Title: Oryctolagus cuniculus DDX39B (RNA helicase)

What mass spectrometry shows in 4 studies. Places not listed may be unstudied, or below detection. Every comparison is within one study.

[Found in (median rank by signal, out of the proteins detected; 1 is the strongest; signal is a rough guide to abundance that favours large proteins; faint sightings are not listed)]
- heart left ventricle; no. 860 of 4300 (1 study)
- liver; no. 550 of 1100 (1 study)
- liver (Oryctolagus cuniculus with Rabbit haemorrhagic disease virus); no. 690 of 1200 (1 study)

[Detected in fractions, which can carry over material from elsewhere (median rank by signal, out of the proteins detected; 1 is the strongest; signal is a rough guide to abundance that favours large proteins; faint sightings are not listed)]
- brain, extracellular vesicles; no. 390 of 1600 (1 study)

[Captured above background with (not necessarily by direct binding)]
- Atp5 presequence-DHFR pull-down vs DHFR alone — anti-DHFR immunoprecipitates from rabbit reticulocyte lysate containing in vitro synthesized DHFR — quantified only in Atp5-DHFR (n=3)